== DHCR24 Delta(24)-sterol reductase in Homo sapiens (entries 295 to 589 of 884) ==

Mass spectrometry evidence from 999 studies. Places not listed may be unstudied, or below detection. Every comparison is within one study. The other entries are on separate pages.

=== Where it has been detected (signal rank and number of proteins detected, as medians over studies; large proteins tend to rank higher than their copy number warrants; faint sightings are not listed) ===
* craniopharyngioma	no. 1700 of 5300 (1 study)
* Huh1 cells	no. 1800 of 5900 (2 studies, 1000 to 2500)
* SH-SY5Y cells	no. 2000 of 7500 (12 studies, middle half 1700 to 3300)
* T-REx-293 cells	no. 1900 of 7100 (2 studies, 1800 to 2000)
* SCaBER cells	no. 1700 of 5400 (1 study)
* HPDE cells	no. 1200 of 2500 (1 study)
* Ramos cells	no. 1700 of 5500 (4 studies, 1300 to 2800)
* stratum corneum	no. 1400 of 3500 (1 study)
* mesangial cells	no. 1900 of 6800 (1 study)
* H460 cells	no. 1900 of 6500 (1 study)
* EGI-1 cells	no. 1800 of 5800 (1 study)
* NCI-H2030 cells	no. 1800 of 5600 (2 studies, 1600 to 1900)
* double-positive cells	no. 1800 of 5800 (1 study)
* Capan-2 cells	no. 1400 of 3700 (2 studies, 1400 to 1500)
* pancreatic β-like cell spheroids	no. 1200 of 2400 (1 study)
* soleus muscle	no. 1400 of 3600 (1 study)
* SK-N-BE(2) cells (Homo sapiens with Human alphaherpesvirus 3)	no. 1800 of 5600 (1 study)
* SNU-C5 cells	no. 2100 of 8000 (1 study)
* LOUCY cells	no. 1400 of 3600 (1 study)
* HGEK-16 gingival keratinocytes (Homo sapiens with Aggregatibacter aphrophilus with Aggregatibacter actinomycetemcomitans)	no. 1400 of 3300 (1 study)
* THP-1 macrophages	no. 1700 of 4800 (8 studies, middle half 1400 to 1900)
* low-grade serous ovarian carcinoma cell lines	no. 1800 of 5500 (1 study)
* HK-2 cells (Homo sapiens with Severe acute respiratory syndrome coronavirus 2)	no. 1600 of 4300 (1 study)
* HPAF-II cells	no. 1500 of 3800 (2 studies, 1200 to 1700)
* PL45 cells	no. 1200 of 2500 (1 study)
* hepatic progenitor cells	no. 1400 of 3400 (1 study)
* breast tumor	no. 1600 of 4400 (4 studies, 920 to 3600)
* OECM-1 cells	no. 2000 of 6700 (1 study)
* Tig120 fibroblasts	no. 1400 of 3500 (1 study)
* LN-229 cells	no. 1300 of 2900 (1 study)
* HFFF2 cells	no. 2000 of 6700 (1 study)
* CFPAC-1 cells	no. 1200 of 2300 (1 study)
* HEK293T cells (Homo sapiens with Severe acute respiratory syndrome coronavirus 2)	no. 1800 of 5200 (1 study)
* PC-3 cells	no. 2000 of 6400 (9 studies, middle half 1900 to 2600)
* CD8+ T cells	no. 1400 of 2900 (1 study)
* SNU-387 cells	no. 2000 of 6300 (2 studies, 1900 to 2100)
* HaCaT cells (Homo sapiens with Human alphaherpesvirus 1)	no. 1900 of 5800 (1 study)
* ovarian clear cell carcinoma cells	no. 2000 of 6100 (1 study)
* pancreatic duct-like organoids	no. 1800 of 5000 (2 studies, 1700 to 1900)
* LNCaP AI cells	no. 2100 of 6700 (1 study)
* SK-N-SH cells (Homo sapiens with Japanese encephalitis virus)	no. 1400 of 3200 (1 study)
* lymphoma cell lines	no. 2400 of 9100 (1 study)
* HUVEC	no. 2400 of 8900 (2 studies, 1400 to 3400)
* U2OS cells	no. 1900 of 5400 (17 studies, middle half 1300 to 2200)
* PNT1A cells	no. 1900 of 5300 (1 study)
* cancer cell lines	no. 2100 of 6600 (1 study)
* SW480 and SW620 cells	no. 1600 of 3700 (1 study)
* urinary bladder	no. 1000 of 1600 (1 study)
* patient-derived tumoroids	no. 2100 of 6600 (1 study)
* pericytes	no. 2100 of 6500 (1 study)
* epidermis of skin equivalent	no. 1600 of 3700 (1 study)
* UMRC-2 cells	no. 1300 of 2400 (1 study)
* MFM223 and MDA-MB-231 cells	no. 2200 of 6900 (1 study)
* WI-38 cells	no. 1300 of 2500 (1 study)
* OVCAR-8 cells	no. 2000 of 6000 (3 studies, 1100 to 2300)
* cultured adipocytes	no. 2000 of 6000 (1 study)
* DKFZ-BT40 cells	no. 2000 of 5600 (1 study)
* midbrain organoids	no. 2100 of 6300 (1 study)
* SCC13 cells	no. 1800 of 4400 (1 study)
* OE33 cells	no. 1800 of 4600 (2 studies, 1400 to 2200)
* A549 cells (Homo sapiens with Influenza A virus)	no. 2500 of 8600 (3 studies, 1500 to 3800)
* epidermal keratinocytes	no. 1600 of 3400 (2 studies, 770 to 2300)
* Panc-1 cells	no. 2200 of 6600 (5 studies, 900 to 3000)
* HFF-1 cells (Homo sapiens with Human betaherpesvirus 5)	no. 1900 of 5100 (1 study)
* brain endothelial cells	no. 2500 of 8500 (1 study)
* SKM-1 cells	no. 2100 of 6000 (1 study)
* SKOV3-IP1 cells	no. 2100 of 6300 (1 study)
* K562 cells	no. 2100 of 6200 (19 studies, middle half 1600 to 3000)
* iPSC-derived midbrain progenitor cells	no. 2200 of 6700 (1 study)
* MKN cells	no. 1300 of 2200 (1 study)
* HFFF-TERT fibroblasts	no. 2300 of 6900 (2 studies, 2100 to 2500)
* differentiated neurons	no. 1600 of 3200 (1 study)
* SK-N-BE(2) cells	no. 2200 of 6600 (2 studies, 1800 to 2600)
* THP-1 cells	no. 2000 of 5100 (15 studies, middle half 1400 to 2600)
* GSC456 glioblastoma stem cells	no. 2300 of 7000 (1 study)
* SK-N-BE(2)-C cells	no. 1900 of 4700 (1 study)
* ES-2 cells	no. 1900 of 4800 (1 study)
* 451Lu cells	no. 1800 of 4000 (1 study)
* esophageal epithelium	no. 1400 of 2500 (1 study)
* OPM-2 cells	no. 2500 of 8100 (1 study)
* UM-UC-3 cells	no. 1800 of 4100 (2 studies, 1700 to 1900)
* iPSC-derived podocytes	no. 1600 of 3400 (1 study)
* aortic endothelial cells	no. 2200 of 6100 (2 studies, 1200 to 3300)
* H9 embryonic stem cells	no. 1900 of 4600 (1 study)
* cardiac fibroblasts	no. 1800 of 3900 (1 study)
* skeletal muscle fibers	no. 1400 of 2400 (2 studies, 1100 to 1600)
* ascending colon	no. 1300 of 2300 (1 study)
* A1847 cells	no. 1900 of 4400 (1 study)
* MIA PaCa-2 cells	no. 2200 of 6100 (9 studies, middle half 1700 to 2500)
* HCT-15 cells	no. 2200 of 5900 (2 studies, 790 to 3600)
* skeletal muscle	no. 1900 of 4400 (4 studies, 1000 to 2100)
* skin fibroblasts	no. 1900 of 4300 (4 studies, 1200 to 5900)
* pericytes (Homo sapiens with Human immunodeficiency virus 1 with Severe acute respiratory syndrome coronavirus 2)	no. 2300 of 6500 (1 study)
* A2780 cells	no. 2300 of 6300 (2 studies, 1400 to 3100)
* MEL202 R625G-DEG cells	no. 2500 of 7900 (1 study)
* adipocytes	no. 1700 of 3700 (2 studies, 560 to 2900)
* KM12L4a cells	no. 2200 of 5600 (1 study)
* A549-hACE2 cells	no. 2400 of 6700 (1 study)
* iPSC-derived neural cells	no. 2600 of 8300 (1 study)
* urothelial tumor cells	no. 1800 of 3700 (1 study)
* cancer-associated fibroblasts	no. 2400 of 6700 (2 studies, 1500 to 3300)
* neurons	no. 2200 of 5800 (1 study)
* MDA-MB-231 cells	no. 2000 of 4900 (27 studies, middle half 1500 to 3000)
* A549-ACE2 cells	no. 2200 of 5400 (2 studies, 2100 to 2200)
* MelJuSo cells	no. 2400 of 6700 (1 study)
* H1299 cells	no. 2500 of 7300 (3 studies, 2400 to 2800)
* H226 cells	no. 1700 of 3100 (1 study)
* hepatocyte-like cells	no. 1700 of 3300 (1 study)
* pluripotent stem cell-derived neurons	no. 1900 of 4100 (1 study)
* SU-DIPGXIII cells	no. 1500 of 2600 (1 study)
* RPE1 cells	no. 2000 of 4600 (3 studies, 1500 to 2300)
* HFFF-TERT fibroblasts (Homo sapiens with Vaccinia virus)	no. 2500 of 6900 (2 studies, 2300 to 2700)
* kidney tubular epithelial cells	no. 2900 of 9200 (1 study)
* hTERT RPE-1 cells	no. 2700 of 7800 (2 studies, 2000 to 3400)
* kidney endothelial cells	no. 2800 of 8500 (1 study)
* BE(2)-C cells	no. 2200 of 5400 (2 studies, 2100 to 2400)
* umbilical vein endothelial cells	no. 2300 of 5900 (3 studies, 1000 to 2800)
* A549-ACE2 cells (Homo sapiens with Severe acute respiratory syndrome coronavirus 2)	no. 2200 of 5400 (2 studies, 2200 to 2300)
* Expi293F cells	no. 1800 of 3400 (1 study)
* meibomian gland carcinoma cells	no. 1900 of 3800 (1 study)
* Huh7 xenograft tumor (Homo sapiens with Mus musculus)	no. 2000 of 4400 (1 study)
* H1688 cells	no. 1400 of 2200 (1 study)
* TEX cells	no. 2500 of 6800 (1 study)
* T cells	no. 2100 of 4800 (4 studies, 1300 to 2600)
* TT cells	no. 2800 of 8100 (1 study)
* BJ-5ta cells	no. 2500 of 6400 (1 study)
* lung	no. 2600 of 7300 (4 studies, 260 to 3800)
* Panc 10.05 cells	no. 2300 of 5500 (1 study)
* pericytes (Homo sapiens with Severe acute respiratory syndrome coronavirus 2)	no. 2500 of 6500 (1 study)
* mammary xenograft tumor (Homo sapiens with Mus musculus)	no. 2800 of 8100 (1 study)
* A549-ACE2 cells (Homo sapiens with Severe acute respiratory syndrome-related coronavirus)	no. 2300 of 5700 (1 study)
* SIG-M5 cells	no. 2400 of 5800 (1 study)
* A549 cells (Homo sapiens with Human adenovirus C serotype 5)	no. 2300 of 5600 (1 study)
* cortical organoids	no. 2200 of 4900 (3 studies, 770 to 2700)
* 22Rv1 cells	no. 2300 of 5600 (6 studies, 810 to 3600)
* C-28/I2 cells	no. 1900 of 3800 (1 study)
* Kasumi-1 cells	no. 2300 of 5200 (2 studies, 1800 to 2700)
* HFF-1 cells (Homo sapiens with Monkeypox virus)	no. 1700 of 3000 (1 study)
* DKFZ-BT66 cells	no. 2400 of 5700 (1 study)
* CCRF-CEM cells	no. 1900 of 3600 (1 study)
* placenta barrier model	no. 2700 of 7000 (1 study)
* LM2 cells	no. 2700 of 7400 (1 study)
* colon cancer cells	no. 2500 of 6100 (1 study)
* ChiPS4 cells	no. 2000 of 3900 (1 study)
* colorectal adenoma	no. 2300 of 5200 (2 studies, 2200 to 2400)
* UT-7 cells	no. 2500 of 5900 (1 study)
* KM12 cells	no. 2400 of 5500 (2 studies, 2300 to 2400)
* A549-hACE2 cells (Homo sapiens with Severe acute respiratory syndrome coronavirus 2)	no. 2600 of 6700 (1 study)
* pancreatic cancer cell lines	no. 1900 of 3500 (1 study)
* OCI cells	no. 1700 of 2600 (1 study)
* OE19 cells	no. 1900 of 3200 (1 study)
* colorectal tumor	no. 2600 of 6100 (3 studies, 2200 to 3900)
* breast	no. 2800 of 7300 (1 study)
* A549 cells	no. 2700 of 6400 (22 studies, middle half 2000 to 3200)
* WaGa cells (Homo sapiens with Merkel cell polyomavirus)	no. 2100 of 4200 (1 study)
* OCI-AML2 cells	no. 2400 of 5200 (2 studies)
* HEK293 Flp-In cells	no. 3000 of 8400 (1 study)
* A375 cells	no. 2600 of 6000 (8 studies, middle half 2200 to 3000)
* SiHa cells (Homo sapiens with Human papillomavirus type 16)	no. 2100 of 3900 (1 study)
* lung adenocarcinoma cells	no. 2800 of 7100 (2 studies, 1200 to 4400)
* pheochromocytoma cells	no. 2000 of 3600 (1 study)
* astrocytes (Homo sapiens with Severe acute respiratory syndrome coronavirus 2)	no. 2500 of 5600 (1 study)
* A549 cells (Homo sapiens with Severe acute respiratory syndrome coronavirus 2)	no. 2400 of 5200 (2 studies, 1300 to 3500)
* fibroblasts (Homo sapiens with human cytomegalovirus)	no. 2700 of 6600 (1 study)
* cardiac organoids	no. 2400 of 5200 (2 studies, 2300 to 2600)
* HD-MB03 cells	no. 2200 of 4300 (2 studies, 1600 to 2900)
* WM239A cells	no. 2800 of 7200 (1 study)
* neuroblastoma cells	no. 2100 of 3800 (1 study)
* giant cell tumor of bone cells	no. 2800 of 7000 (1 study)
* LPS141 cells	no. 2800 of 6600 (1 study)
* dental pulp stem cells	no. 2200 of 4400 (1 study)
* OCI-Ly1 cells	no. 3000 of 7900 (1 study)
* renal proximal tubular epithelial cells	no. 2700 of 6400 (1 study)
* WPMY-1 cells	no. 1900 of 3100 (1 study)
* HMEC-1 cells	no. 2000 of 3300 (1 study)
* osteoblasts	no. 2900 of 7100 (1 study)
* THP-1 cells (Homo sapiens with Semliki Forest virus)	no. 2400 of 4900 (1 study)
* iPSC-derived endothelial cells	no. 2800 of 6700 (1 study)
* astrocytes	no. 2400 of 4800 (2 studies)
* RC-K8 cells	no. 3100 of 7800 (1 study)
* ME-1 cells	no. 2700 of 5800 (1 study)
* retinal pigment epithelium	no. 3000 of 7100 (1 study)
* bone marrow stromal stem cells	no. 2100 of 3700 (1 study)
* KM12SM cells	no. 2900 of 6700 (1 study)
* astrocytes (Homo sapiens with Human immunodeficiency virus 1 with Severe acute respiratory syndrome coronavirus 2)	no. 2700 of 5600 (1 study)
* synovial fibroblasts	no. 2800 of 6000 (1 study)
* renal proximal tubular epithelial cells (Homo sapiens with BK polyomavirus)	no. 2900 of 6400 (1 study)
* HT-1080 cells	no. 2500 of 5000 (5 studies, 1800 to 3400)
* neural stem cell spheroids	no. 1800 of 2600 (1 study)
* fibroblasts (Homo sapiens with Murine respirovirus)	no. 3100 of 7300 (1 study)
* olfactory neuroepithelial cells	no. 2000 of 2900 (1 study)
* trophectoderm stem cells	no. 2000 of 3000 (1 study)
* glioblastoma primary cells	no. 2100 of 3200 (1 study)
* dermal lymphatic endothelial cells	no. 2500 of 4600 (1 study)
* transplanted colon organoids	no. 3000 of 6700 (1 study)
* frontal lobe	no. 2000 of 3000 (1 study)
* liver endothelial cells	no. 3400 of 8400 (1 study)
* HSB-2 cells	no. 2100 of 3300 (1 study)
* RH36 cells	no. 2400 of 4300 (1 study)
* SUM159PT cells	no. 2800 of 5600 (4 studies, 1700 to 3600)
* muscle-tendon tissue	no. 2100 of 3000 (1 study)
* LP-1 cells	no. 3400 of 8100 (1 study)
* OVSAHO cells	no. 2700 of 5000 (1 study)
* NBL-S cells	no. 2400 of 3900 (1 study)
* P12-ICHIKAWA cells	no. 2200 of 3300 (1 study)
* hESC-derived organoids	no. 3200 of 7200 (1 study)
* stem cell-derived cardiomyocyte aggregates	no. 2400 of 4000 (1 study)
* HFFF2 cells (Homo sapiens with Human betaherpesvirus 5)	no. 3200 of 6800 (1 study)
* MCF7 and T47D cells	no. 3300 of 7400 (1 study)
* THP-1 cells (Homo sapiens with Mycobacterium marinum)	no. 2100 of 3100 (1 study)
* OCI-AML5 cells	no. 3000 of 5900 (1 study)
* AC16 cells (Homo sapiens with Severe acute respiratory syndrome coronavirus 2)	no. 2600 of 4400 (1 study)
* ovarian tumor	no. 3300 of 7300 (3 studies, 1200 to 4200)
* low-density neutrophils	no. 2200 of 3200 (1 study)
* HFFF-TERT fibroblasts (Homo sapiens with human cytomegalovirus)	no. 3000 of 5800 (1 study)
* ovarian carcinoma	no. 2600 of 4400 (1 study)
* lung microvascular endothelial cells	no. 2700 of 4600 (1 study)
* thoracic aorta	no. 3300 of 6800 (1 study)
* HFFF-TERT fibroblasts (Homo sapiens with Human betaherpesvirus 5)	no. 3300 of 7000 (2 studies, 2000 to 4700)
* PEER cells	no. 2300 of 3400 (1 study)
* lung endothelial cells	no. 3700 of 8500 (1 study)
* EOL-1 cells	no. 3100 of 5900 (1 study)
* KBM-7 cells	no. 3500 of 7500 (1 study)
* coronary artery smooth muscle cells	no. 2400 of 3600 (2 studies, 2300 to 2500)
* KM12C cells	no. 3300 of 6800 (1 study)
* 143B cells	no. 2700 of 4500 (1 study)
* Ewing sarcoma xenograft tumors (Homo sapiens with Mus musculus)	no. 3100 of 5600 (1 study)
* Flp-In 293 cells	no. 3600 of 7700 (1 study)
* MOLT-4 cells	no. 3100 of 5600 (2 studies, 2900 to 3200)
* colon	no. 3100 of 5600 (2 studies, 2700 to 3400)
* SK-MEL-239 cells	no. 2800 of 4700 (1 study)
* aortic smooth muscle cells	no. 3000 of 5300 (1 study)
* bone marrow mesenchymal stromal cells	no. 2900 of 4800 (2 studies, 2600 to 3200)
* BT40 cells	no. 2800 of 4600 (1 study)
* luminal progenitor cells	no. 3200 of 5800 (1 study)
* pancreatic tumor	no. 3800 of 8200 (2 studies)
* fibroblasts (Homo sapiens with Human betaherpesvirus 5)	no. 3500 of 6900 (1 study)
* Flp-In T-REx 293 cells	no. 3900 of 8300 (1 study)
* QBI-293 cells	no. 3600 of 7000 (1 study)
* cardiac endothelial cells	no. 4000 of 8400 (1 study)
* T2 cells	no. 3000 of 4700 (1 study)
* RPTEC/TERT1 cells	no. 2800 of 4000 (1 study)
* ERα-CALUX cells	no. 3000 of 4700 (1 study)
* iPSC-derived myoblasts	no. 3400 of 5700 (1 study)
* MDA-MB-231-LM2 cells	no. 3400 of 5600 (1 study)
* lentoid bodies	no. 4200 of 8700 (1 study)
* colon mucosa	no. 3200 of 4900 (1 study)
* SD-1 cells	no. 3500 of 5700 (1 study)
* mesenchymal stem cells	no. 3700 of 6300 (3 studies, 1200 to 3900)
* dentate gyrus	no. 3300 of 4900 (1 study)
* iPSC-derived retinal pigment epithelium	no. 4100 of 7600 (1 study)
* JJN-3 cells	no. 4300 of 8400 (1 study)
* THP-1 macrophages (Homo sapiens with Vaccinia virus)	no. 4100 of 7200 (1 study)
* peripheral blood leukemia cells	no. 3700 of 5700 (2 studies, 3600 to 3700)
* SW620 cells	no. 4000 of 6800 (3 studies, 2500 to 4000)
* blood outgrowth endothelial cells	no. 4500 of 8300 (1 study)
* MM.1S cells	no. 4100 of 6800 (3 studies, 1500 to 5500)
* colon goblet cells	no. 4100 of 6800 (1 study)
* PL-21 cells	no. 3800 of 5700 (1 study)
* EA.hy926 cells	no. 4600 of 7900 (2 studies, 3100 to 6100)
* NCI-H1568 cells	no. 4400 of 7200 (1 study)
* pancreas	no. 4200 of 6300 (2 studies, 4000 to 4300)
* white matter	no. 4500 of 6900 (1 study)
* TIG-3 cells	no. 4500 of 6700 (1 study)
* cultured breast cell line	no. 4600 of 6900 (1 study)
* urothelial cells	no. 4800 of 7500 (1 study)
* urothelial cells (Homo sapiens with BK polyomavirus)	no. 4900 of 7500 (1 study)
* endothelial colony forming cells	no. 5200 of 8300 (1 study)
* articular chondrocytes	no. 5000 of 7200 (1 study)
* NCI-H929 cells	no. 5900 of 8500 (1 study)

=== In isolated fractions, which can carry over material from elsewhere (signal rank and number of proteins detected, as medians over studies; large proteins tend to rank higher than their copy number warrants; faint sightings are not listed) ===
* HEK293T cells, REEP5-positive ER membrane vesicles	no. 110 of 3700 (1 study)
* SK-BR-3 cells, membranes	no. 130 of 2500 (1 study)
* glioblastoma cells, mitochondria-associated membranes	no. 270 of 7500 (1 study)
* virions (Zaire ebolavirus with Homo sapiens)	no. 180 of 3300 (1 study)
* liver, microsomes	no. 220 of 3800 (1 study)
* induced pluripotent stem cells, mitochondria-enriched membranes	no. 220 of 3300 (1 study)
* HEK293T cells, SEC61b-positive ER membrane vesicles	no. 170 of 1700 (1 study)
* PNT2 cells, membranes	no. 230 of 3000 (1 study)
* iPSC-derived cortical neurons, insoluble fraction	no. 250 of 3200 (1 study)
* Caco-2 cells, membranes	no. 250 of 2600 (1 study)
* lung adenocarcinoma cell lines, membranes	no. 230 of 2200 (1 study)
* MIA PaCa-2 cells, cell surface	no. 190 of 1300 (1 study)
* adipocytes, mitochondria	no. 240 of 2000 (1 study)
* HT-1197 cells, amyloid fraction	no. 210 of 1500 (1 study)
* Kelly cells, plasma membrane	no. 320 of 3400 (1 study)
* T128 cells, cell surface	no. 300 of 2800 (1 study)
* IMR-5 cells, plasma membrane	no. 380 of 4500 (1 study)
* foreskin fibroblasts, cytoplasm	no. 450 of 5900 (1 study)
* PANC-1 cells, cell surface	no. 240 of 1400 (1 study)
* SHEP21N cells, membranes	no. 360 of 3200 (1 study)
* Huh7 cells, polysomes	no. 210 of 1100 (1 study)
* NCCIT cells, membranes	no. 380 of 3400 (1 study)
* RT4 cells, amyloid fraction	no. 250 of 1300 (1 study)
* THP-1 macrophages, lipid droplets	no. 280 of 1600 (1 study)
* HEK293 cells, polysome fractions 9-10	no. 400 of 2900 (1 study)